== Equus caballus HSD17B8 – Hydroxysteroid 17-beta dehydrogenase 8 ==

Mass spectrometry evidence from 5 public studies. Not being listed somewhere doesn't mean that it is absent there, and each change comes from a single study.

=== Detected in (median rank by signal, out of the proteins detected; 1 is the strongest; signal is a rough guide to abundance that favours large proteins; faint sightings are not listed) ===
left ventricle  no. 880 of 3600 (2 studies, 720 to 1000)
right ventricle  no. 1100 of 4600 (1 study)
left atrium  no. 930 of 3100 (3 studies, 500 to 960)
right atrium  no. 1100 of 3900 (2 studies, 910 to 1400)
common digital extensor tendon  no. 1700 of 3800 (1 study)
superficial digital flexor tendon  no. 1900 of 4600 (1 study)
articular cartilage  no. 1800 of 3000 (1 study)